Gallus gallus PLCG2 1-phosphatidylinositol 4,5-bisphosphate phosphodiesterase gamma

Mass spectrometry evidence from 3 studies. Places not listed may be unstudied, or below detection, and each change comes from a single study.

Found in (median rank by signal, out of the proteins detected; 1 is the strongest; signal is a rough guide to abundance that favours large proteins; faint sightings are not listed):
  bursa of Fabricius (Gallus gallus with Reticuloendotheliosis virus)  rank 340 of 5600 (1 study)
  DT40 cells  rank 490 of 5100 (2 studies, 400 to 580)

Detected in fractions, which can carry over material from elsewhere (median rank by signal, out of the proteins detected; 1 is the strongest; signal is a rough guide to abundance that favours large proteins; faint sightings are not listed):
  DT40 cells, chromatin  rank 1300 of 5700 (1 study)